Title: NAE 17:1

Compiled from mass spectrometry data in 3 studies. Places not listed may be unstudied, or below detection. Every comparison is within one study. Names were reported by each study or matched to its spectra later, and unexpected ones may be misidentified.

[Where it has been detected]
- liver (Mus musculus)	2 studies
- head (Drosophila melanogaster)	1 study
- brown adipose tissue (Mus musculus)	1 study
- feces (Mus musculus)	1 study
- kidney (Mus musculus)	1 study
- skeletal muscle (Mus musculus)	1 study
- small intestine (Mus musculus)	1 study
- testis (Mus musculus)	1 study
- white adipose tissue (Mus musculus)	1 study
- brain (Mus musculus)	1 study